**Uncharacterized protein (MMP0302) in Methanococcus maripaludis [Q6M0G9]**

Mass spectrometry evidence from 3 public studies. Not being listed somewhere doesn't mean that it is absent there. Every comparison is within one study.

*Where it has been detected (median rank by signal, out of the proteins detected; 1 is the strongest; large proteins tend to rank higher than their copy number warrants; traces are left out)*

  cultured cells	no. 480 of 730 (3 studies, 400 to 490)
  cultured cells (Methanococcus maripaludis with Desulfovibrio vulgaris)	no. 2000 of 3000 (1 study)

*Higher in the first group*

  HR2 coculture sample 300 vs ancestral coculture [syntrophic coculture of Methanococcus maripaludis and Desulfovibrio vulgaris]: 4.1× (n=5)